Mycolicibacterium smegmatis rpsP, Small ribosomal subunit protein bS16

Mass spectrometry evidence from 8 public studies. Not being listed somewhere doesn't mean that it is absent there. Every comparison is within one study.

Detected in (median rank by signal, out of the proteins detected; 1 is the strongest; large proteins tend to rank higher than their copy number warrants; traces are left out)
  cultured cells — #110 of 2800 (7 studies, 26 to 370)

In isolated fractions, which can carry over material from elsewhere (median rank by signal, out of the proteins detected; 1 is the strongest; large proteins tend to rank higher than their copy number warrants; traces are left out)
  cultured cells, ribosomes — #30 of 3100 (1 study)
  cultured cells, soluble fraction — #350 of 1600 (1 study)